== Pseudomonas putida rmlD dTDP-4-dehydrorhamnose reductase ==

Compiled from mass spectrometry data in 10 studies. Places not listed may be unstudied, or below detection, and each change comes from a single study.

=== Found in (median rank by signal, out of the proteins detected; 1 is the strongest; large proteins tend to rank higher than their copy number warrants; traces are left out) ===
cultured cells [#700 of 1900 (10 studies, middle half 520 to 860)]

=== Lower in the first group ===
acetate vs glucose as carbon source, in Pseudomonas putida KT2440 wild-type strain cultures: 2.2-fold (n=3)
acetate-evolved clone vs parental strain, both grown in 100 mM acetate, in genome-reduced Pseudomonas putida KT2440 SEM1.4 cells grown on acetate minimal medium: 3-fold (n=4)
gacA E197K and fabB L77P double mutant vs parental strain, both grown in 100 mM acetate, in genome-reduced Pseudomonas putida KT2440 SEM1.4 cells grown on acetate minimal medium: 2.3-fold (n=4)